**Sus scrofa NDUFA12 NADH dehydrogenase [ubiquinone] 1 alpha subcomplex subunit 12**

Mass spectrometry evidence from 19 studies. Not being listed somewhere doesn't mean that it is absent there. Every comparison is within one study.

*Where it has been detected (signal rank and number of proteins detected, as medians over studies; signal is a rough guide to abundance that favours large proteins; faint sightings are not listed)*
heart: rank 230 of 2400 (1 study)
heart left ventricle: rank 250 of 2400 (2 studies, 210 to 290)
cecum: rank 330 of 3500 (1 study)
duodenum: rank 480 of 3500 (1 study)
jejunum: rank 500 of 3500 (1 study)
sperm: rank 350 of 1700 (1 study)
skeletal muscle: rank 380 of 1900 (2 studies, 380 to 390)
sperm: rank 370 of 1800 (1 study)
caudate nucleus: rank 660 of 5100 (1 study)
stomach pylorus: rank 540 of 3000 (1 study)
ileum: rank 630 of 3300 (1 study)
liver: rank 900 of 5600 (1 study)
cerebral cortex: rank 1000 of 4600 (1 study)
kidney: rank 970 of 3300 (1 study)
stomach fundus: rank 920 of 2400 (1 study)
pancreas: rank 1500 of 6500 (2 studies, 1200 to 1900)
oocytes: rank 930 of 1700 (1 study)
pancreatic ductal organoids: rank 2200 of 8300 (1 study)
anterior pituitary cells: rank 2000 of 6400 (1 study)
lung: rank 2000 of 6100 (1 study)
pituitary gland: rank 2100 of 6400 (1 study)
lung: rank 1500 of 2800 (2 studies, 500 to 2500)
proximal colon: rank 2000 of 3500 (1 study)
distal colon: rank 2200 of 3200 (1 study)

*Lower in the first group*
skeletal muscle (tibialis cranialis) of 3.5-month-old pigs | Duchenne muscular dystrophy model (DMD exon 52 deletion) vs wild type | 2.1-fold (n=3)